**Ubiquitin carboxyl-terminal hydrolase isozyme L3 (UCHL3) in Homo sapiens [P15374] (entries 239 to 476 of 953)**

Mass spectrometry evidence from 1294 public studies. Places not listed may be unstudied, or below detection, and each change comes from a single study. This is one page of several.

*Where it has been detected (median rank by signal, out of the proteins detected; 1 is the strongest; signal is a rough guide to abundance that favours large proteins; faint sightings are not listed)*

- SD-1 cells — no. 1400 of 5700 (1 study)
- BE(2)-C cells — no. 1100 of 3500 (1 study)
- HL-60 cells — no. 1300 of 4600 (6 studies, 570 to 1300)
- SNU-C5 cells (Homo sapiens with Escherichia coli) — no. 1800 of 9100 (1 study)
- LX-2 cells — no. 1600 of 7300 (2 studies, 1400 to 1800)
- cultured adipocytes — no. 1400 of 6000 (1 study)
- left atrium — no. 1400 of 5300 (1 study)
- ML-2 cells — no. 1400 of 5800 (1 study)
- prostate cancer organoids — no. 1600 of 7100 (1 study)
- ACH-3P cells — no. 960 of 2600 (1 study)
- HEK293 cells — no. 1500 of 5900 (47 studies, middle half 1100 to 2000)
- trophectoderm stem cells — no. 1000 of 3000 (1 study)
- meibomian gland carcinoma cells — no. 1200 of 3800 (1 study)
- 22Rv1 cells — no. 1400 of 5100 (8 studies, middle half 1000 to 1800)
- air-liquid interface bronchial epithelial cultures (Homo sapiens with Rhinovirus C) — no. 830 of 1900 (1 study)
- SK-N-BE(2) cells — no. 1500 of 6600 (2 studies, 1300 to 1800)
- epidermis — no. 870 of 2100 (4 studies, 700 to 1200)
- Capan-2 cells — no. 940 of 2400 (3 studies, 690 to 1400)
- RPTEC/TERT1 cells — no. 1100 of 3300 (2 studies, 920 to 1300)
- induced pluripotent stem cells — no. 1600 of 7200 (19 studies, middle half 1200 to 2200)
- esophagus — no. 1100 of 3400 (5 studies, 990 to 2300)
- OCI-AML5 cells — no. 1500 of 5900 (1 study)
- SUP-T1 cells — no. 1000 of 2700 (2 studies, 780 to 1200)
- ChiPS4 cells — no. 1200 of 3900 (1 study)
- pancreatic stellate cells — no. 1000 of 2800 (2 studies, 830 to 1200)
- sputum — no. 910 of 2200 (2 studies, 660 to 1200)
- limbal epithelial stem cells — no. 1200 of 4100 (1 study)
- intrahepatic cholangiocarcinoma cell lines — no. 1000 of 2700 (1 study)
- LS174T cells — no. 1300 of 4700 (2 studies, 1000 to 1600)
- DLD-1 cells — no. 1300 of 4200 (8 studies, middle half 1000 to 1500)
- A549 cells (Homo sapiens with Influenza A virus) — no. 1600 of 7100 (4 studies, 1200 to 5200)
- HUVEC-CS cells — no. 1500 of 5900 (1 study)
- SCaBER cells — no. 1400 of 5400 (1 study)
- A549 cells (Homo sapiens with Influenza B virus) — no. 1400 of 5300 (1 study)
- head and neck squamous cell carcinoma tumor — no. 1900 of 9200 (1 study)
- SNU-C5 cells — no. 1800 of 8000 (1 study)
- OVCAR-3 cells — no. 1500 of 6000 (2 studies, 1200 to 1900)
- pancreatic ductal adenocarcinoma cells — no. 750 of 1400 (1 study)
- iPSC-derived macrophages — no. 1300 of 4500 (4 studies, 1200 to 3000)
- colorectal tumor — no. 1300 of 4000 (5 studies, 810 to 3500)
- A2780 cells — no. 1500 of 6100 (4 studies, 1400 to 2400)
- OECM-1 cells — no. 1600 of 6700 (1 study)
- dermal fibroblasts — no. 1500 of 5300 (8 studies, middle half 1000 to 1900)
- right atrium — no. 1400 of 5200 (2 studies, 1300 to 1500)
- triple-negative breast cancer cells — no. 950 of 2300 (1 study)
- left ventricle — no. 1400 of 5000 (5 studies, 1100 to 1700)
- HaCaT cells (Homo sapiens with Human alphaherpesvirus 1) — no. 1500 of 5800 (1 study)
- LNCaP-abl cells — no. 870 of 1900 (1 study)
- THP-1 cells — no. 1400 of 5100 (15 studies, middle half 1100 to 2100)
- mammary epithelial and breast cancer cell lines — no. 1300 of 4300 (1 study)
- A549-ACE2 cells — no. 1500 of 5700 (3 studies, 1100 to 3500)
- substantia nigra — no. 1400 of 5000 (2 studies, 1300 to 1500)
- LN-18 cells — no. 960 of 2300 (1 study)
- renal proximal tubular epithelial cells — no. 1800 of 7500 (1 study)
- 143B cells — no. 1400 of 4500 (1 study)
- liver — no. 1400 of 4800 (17 studies, middle half 1400 to 1800)
- C3A cells — no. 1200 of 3400 (1 study)
- renal proximal tubular epithelial cells (Homo sapiens with BK polyomavirus) — no. 1800 of 7500 (1 study)
- sweat — no. 620 of 940 (1 study)
- SK-N-BE(2)-C cells — no. 1400 of 4700 (1 study)
- Panc-1 cells — no. 1600 of 5900 (7 studies, 1000 to 2500)
- endometrium — no. 1300 of 4000 (1 study)
- MCF10A cells — no. 1400 of 4500 (10 studies, middle half 960 to 1900)
- muscle-tendon tissue — no. 1100 of 3000 (1 study)
- bone marrow stromal stem cells — no. 1200 of 3700 (1 study)
- transplanted colon organoids — no. 1400 of 4700 (1 study)
- ME-1 cells — no. 1600 of 5800 (1 study)
- upper respiratory tract swabs (Homo sapiens with Severe acute respiratory syndrome coronavirus 2) — no. 720 of 1200 (1 study)
- iPSC-derived cardiomyocytes — no. 1600 of 6000 (7 studies, 940 to 4200)
- monocyte-derived macrophages — no. 1300 of 3900 (10 studies, middle half 940 to 1600)
- ACHN cells — no. 1200 of 3400 (1 study)
- lung — no. 1400 of 4700 (7 studies, 1100 to 2100)
- fibroblasts (Homo sapiens with human cytomegalovirus) — no. 1700 of 6600 (1 study)
- K562 cells — no. 1600 of 5900 (23 studies, middle half 1300 to 2300)
- MelJuSo cells — no. 1500 of 5000 (2 studies, 860 to 2100)
- H292 cells — no. 850 of 1700 (1 study)
- bone marrow reticulocytes — no. 860 of 1700 (1 study)
- intestinal organoid monolayers (Homo sapiens with microbial community) — no. 1700 of 6300 (1 study)
- A549-ACE2 cells (Homo sapiens with Severe acute respiratory syndrome coronavirus 2) — no. 1600 of 5700 (3 studies, 1100 to 3300)
- colon organoids — no. 1200 of 3300 (3 studies, 440 to 1700)
- pancreatic β-like cell spheroids — no. 1000 of 2400 (1 study)
- pericytes — no. 1700 of 6500 (1 study)
- memory T cells — no. 1600 of 5500 (1 study)
- PNT1A cells — no. 1500 of 5300 (1 study)
- HPAF-II cells — no. 1300 of 3800 (2 studies, 1000 to 1600)
- MDA-MB-468 cells — no. 1600 of 6200 (4 studies, 1300 to 2800)
- double-positive cells — no. 1600 of 5800 (1 study)
- Kasumi-1 cells — no. 1400 of 4500 (3 studies, 1100 to 1900)
- RPMI-8226 cells — no. 1500 of 4900 (3 studies, 880 to 2200)
- Patu-T cells — no. 1100 of 2800 (1 study)
- hepatocyte spheroids — no. 1200 of 3200 (3 studies, 1100 to 1600)
- cardiac microtissue — no. 1200 of 3300 (1 study)
- 1321N1 cells — no. 2200 of 11000 (1 study)
- neural stem cells — no. 1900 of 8400 (2 studies, 1800 to 2100)
- H1688 cells — no. 990 of 2200 (1 study)
- neurons — no. 1600 of 5800 (1 study)
- aortic smooth muscle cells — no. 1500 of 5300 (1 study)
- intestinal epithelial cell monolayers — no. 1600 of 5500 (1 study)
- A549-ACE2 cells (Homo sapiens with Severe acute respiratory syndrome-related coronavirus) — no. 1600 of 5700 (1 study)
- pancreatic islets — no. 1500 of 4700 (3 studies, 960 to 2600)
- MOLM-13 cells — no. 1500 of 4800 (4 studies, 890 to 2200)
- colon mucosa — no. 1300 of 3700 (4 studies, 1200 to 1700)
- HPNE cells — no. 1500 of 4900 (1 study)
- UT-7 cells — no. 1600 of 5900 (1 study)
- Huh1 cells — no. 1600 of 5900 (2 studies, 1400 to 1900)
- glioblastoma stem cells — no. 1300 of 3400 (1 study)
- endothelial cells — no. 1400 of 4300 (1 study)
- AsPC-1 cells — no. 1400 of 4000 (3 studies, 1200 to 2600)
- femoral artery — no. 1300 of 3600 (1 study)
- induced neurons — no. 1800 of 6700 (4 studies, 1500 to 3000)
- DU145 cells — no. 1700 of 6200 (2 studies, 1600 to 1900)
- acute myeloid leukemia cells — no. 1400 of 4300 (1 study)
- hepatocytes — no. 1300 of 3500 (7 studies, 1000 to 2800)
- HepG2 cells — no. 1700 of 5900 (20 studies, middle half 1300 to 2100)
- QBI-293 cells — no. 1800 of 7000 (1 study)
- telencephalic organoids — no. 1700 of 5900 (1 study)
- NCI-H1975 cells — no. 1600 of 5500 (2 studies, 1500 to 1800)
- P12-ICHIKAWA cells — no. 1300 of 3300 (1 study)
- brain microvascular endothelial cells — no. 1500 of 4900 (5 studies, 1000 to 1800)
- HSB-2 cells — no. 1300 of 3300 (1 study)
- PEER cells — no. 1300 of 3400 (1 study)
- U-87 MG cells — no. 1600 of 5200 (4 studies, 690 to 2300)
- NCI-H1650 cells — no. 1300 of 3300 (1 study)
- ALL-SIL cells — no. 1300 of 3300 (1 study)
- MCF7-TR cells — no. 1200 of 3100 (1 study)
- mature monocyte-derived dendritic cells (Homo sapiens with human herpesvirus 1) — no. 1400 of 3800 (1 study)
- HFF-1 cells — no. 1500 of 4700 (4 studies, 1400 to 1800)
- prostate cancer cells — no. 2000 of 8400 (2 studies, 890 to 3200)
- myocardium — no. 1200 of 2800 (1 study)
- RPE1 cells — no. 1200 of 3000 (5 studies, 830 to 1900)
- skin fibroblasts — no. 1400 of 4100 (9 studies, middle half 1300 to 1700)
- HPAC cells — no. 1100 of 2400 (3 studies, 1000 to 1600)
- A-498 cells — no. 1600 of 5300 (2 studies, 1300 to 2000)
- RC-K8 cells — no. 2000 of 7800 (1 study)
- mature monocyte-derived dendritic cells — no. 1400 of 3800 (1 study)
- ECRF24 cells — no. 1300 of 3300 (1 study)
- RERF-LC-KJ cells — no. 1300 of 3300 (1 study)
- neural progenitor cells — no. 1800 of 6500 (4 studies, 1300 to 2300)
- monocyte-derived mature dendritic cells (Homo sapiens with Human alphaherpesvirus 1) — no. 1400 of 3900 (1 study)
- 293T cells — no. 1700 of 5400 (2 studies, 1000 to 2300)
- A549 cells — no. 1800 of 6300 (25 studies, middle half 1300 to 2500)
- cervical squamous cell carcinoma cells — no. 1800 of 6300 (1 study)
- blood neutrophils — no. 1400 of 3900 (8 studies, middle half 1200 to 1500)
- iPSC-derived microglia — no. 1600 of 4800 (4 studies, 640 to 2400)
- cardiac organoids — no. 1700 of 5200 (2 studies, 1100 to 2200)
- placenta — no. 1000 of 2100 (2 studies, 850 to 1200)
- oral squamous cell carcinoma — no. 1600 of 4600 (1 study)
- ocular surface — no. 920 of 1600 (1 study)
- tonsil — no. 1600 of 5000 (1 study)
- MKL-1 cells (Homo sapiens with Merkel cell polyomavirus) — no. 1400 of 3900 (1 study)
- C1R cells — no. 1100 of 2200 (1 study)
- naive T cells — no. 1700 of 5400 (1 study)
- skin — no. 1400 of 3400 (10 studies, middle half 1100 to 1800)
- EOL-1 cells — no. 1800 of 5900 (1 study)
- MOLT-4 cells — no. 1700 of 5600 (2 studies, 1300 to 2100)
- SK-N-BE(2) cells (Homo sapiens with Human alphaherpesvirus 3) — no. 1700 of 5600 (1 study)
- urinary bladder — no. 1600 of 4600 (1 study)
- SU.86.86 cells — no. 2100 of 7900 (1 study)
- thymus — no. 1300 of 3100 (1 study)
- middle temporal gyrus — no. 1300 of 3200 (1 study)
- hepatic progenitor cells — no. 1300 of 3400 (1 study)
- MO3.13 cells — no. 1200 of 2600 (2 studies, 1100 to 1300)
- anterior lens capsule — no. 1700 of 5500 (1 study)
- MDA-MB-231-LM2 cells — no. 1700 of 5600 (1 study)
- aortic endothelial cells — no. 1800 of 6100 (2 studies, 1200 to 2400)
- OCI cells — no. 1300 of 2900 (1 study)
- QH cells — no. 1400 of 3500 (1 study)
- nasal epithelium ALI culture (Homo sapiens with Severe acute respiratory syndrome coronavirus 2) — no. 1500 of 4300 (1 study)
- kidney cortex — no. 1600 of 4600 (2 studies, 1500 to 1700)
- monocyte-derived mature dendritic cells — no. 1500 of 3900 (1 study)
- bone marrow mesenchymal progenitor cells — no. 1400 of 3500 (1 study)
- HPB-ALL cells — no. 1300 of 3200 (1 study)
- cartilage chondrocytes — no. 1300 of 3100 (1 study)
- meningioma — no. 1100 of 2100 (1 study)
- PC-3 and PC-3M cells — no. 1200 of 2600 (1 study)
- A375 cells — no. 1800 of 5800 (13 studies, middle half 1300 to 2100)
- WI-38 cells — no. 1200 of 2500 (1 study)
- nasal secretions — no. 890 of 1400 (1 study)
- embryoid bodies — no. 2000 of 7200 (1 study)
- nasal epithelium ALI culture — no. 1600 of 4300 (1 study)
- diffuse intrinsic pontine glioma cells — no. 1500 of 3800 (1 study)
- OCI-AML2 cells — no. 1700 of 5200 (2 studies, 1700 to 1800)
- Huh7 cells (Homo sapiens with Zika virus) — no. 1000 of 1800 (1 study)
- SK-MEL-239 cells — no. 1600 of 4700 (1 study)
- mural thrombus — no. 1000 of 1700 (1 study)
- CaOV3 cells — no. 1700 of 5000 (1 study)
- SCC13 cells — no. 1600 of 4400 (1 study)
- iPSC-derived cardiomyocyte differentiation culture — no. 1600 of 4400 (1 study)
- H4 neuroglioma cells — no. 1400 of 3500 (1 study)
- HFFF-TERT fibroblasts (Homo sapiens with human cytomegalovirus) — no. 1800 of 5800 (1 study)
- SUM159PT cells — no. 1800 of 5600 (5 studies, 1200 to 2600)
- urothelial tumoroids — no. 1500 of 3800 (1 study)
- Huh7 cells (Homo sapiens with SARS coronavirus) — no. 2000 of 6500 (1 study)
- thyroid gland — no. 1600 of 4100 (2 studies, 1400 to 1700)
- right ventricle myocardium — no. 1200 of 2600 (1 study)
- regulatory T cells — no. 1400 of 3100 (1 study)
- JHOC-5 cells — no. 2000 of 6900 (2 studies, 1500 to 2600)
- HFF-1 cells (Homo sapiens with Monkeypox virus) — no. 1300 of 3000 (1 study)
- SGBS preadipocytes — no. 1200 of 2600 (1 study)
- activated CD4+ T cells — no. 1400 of 3400 (1 study)
- CD34+ bone marrow cells — no. 1600 of 4100 (1 study)
- KARPAS-45 cells — no. 1400 of 3400 (1 study)
- honeycomb cyst airway — no. 1500 of 3500 (1 study)
- bone marrow mesenchymal stromal cells — no. 1700 of 4800 (2 studies, 1000 to 2400)
- BT-474 cells — no. 1900 of 5800 (4 studies, 1300 to 3000)
- ileum — no. 1500 of 3500 (1 study)
- 1BR3-hTERT cells — no. 2100 of 7400 (1 study)
- astrocytes — no. 1600 of 4000 (3 studies, 1500 to 2800)
- olfactory bulb — no. 1300 of 2700 (1 study)
- IGROV1 cells — no. 1800 of 5200 (1 study)
- HAP1 cells — no. 2100 of 7000 (12 studies, middle half 1500 to 2500)
- low-density neutrophils — no. 1400 of 3200 (1 study)
- PANC-1 and stellate cell co-culture — no. 1200 of 2200 (1 study)
- visceral adipose tissue — no. 1100 of 2000 (2 studies, 880 to 1400)
- esophageal epithelium — no. 1200 of 2500 (1 study)
- skin-derived mast cells — no. 1600 of 4100 (1 study)
- liver spheroids — no. 1900 of 5900 (1 study)
- H460 cells — no. 1700 of 4800 (2 studies, 1400 to 2000)
- NCH82 cells — no. 1300 of 2600 (1 study)
- T cells — no. 1500 of 3700 (5 studies, 820 to 2900)
- melanoma — no. 2100 of 7300 (3 studies, 1100 to 4000)
- pancreatic tumor — no. 1800 of 5100 (4 studies, 1300 to 2800)
- pancreatic duct-like organoids — no. 1800 of 5200 (2 studies, 1700 to 1900)
- cerebellum — no. 1400 of 3300 (3 studies, 1400 to 2300)
- OCI-AML3 cells — no. 1700 of 4300 (3 studies, 1100 to 2400)
- colon — no. 1700 of 4400 (6 studies, 1400 to 2200)
- CFPAC-1 cells — no. 1200 of 2200 (2 studies)
- T-REx-293 cells — no. 2100 of 7100 (2 studies, 1800 to 2400)
- iPS cells — no. 2100 of 7100 (2 studies, 1900 to 2300)
- left ventricle myocardium — no. 1300 of 2700 (2 studies, 1200 to 1400)
- Calu-3 cells (Homo sapiens with Severe acute respiratory syndrome coronavirus 2) — no. 2200 of 7400 (4 studies, 1300 to 3600)
- NT2-D1 cells — no. 1800 of 4800 (1 study)
- SK-OV-3 cells — no. 1700 of 4400 (4 studies, 1400 to 2200)
- iPSC-derived retinal pigment epithelium — no. 2200 of 7600 (1 study)
- brown adipocytes — no. 1400 of 3100 (1 study)
- skin tumor — no. 2000 of 6500 (1 study)
- SNU-387 cells — no. 2000 of 6300 (2 studies, 960 to 3100)
- NALM-6 cells — no. 2300 of 8100 (1 study)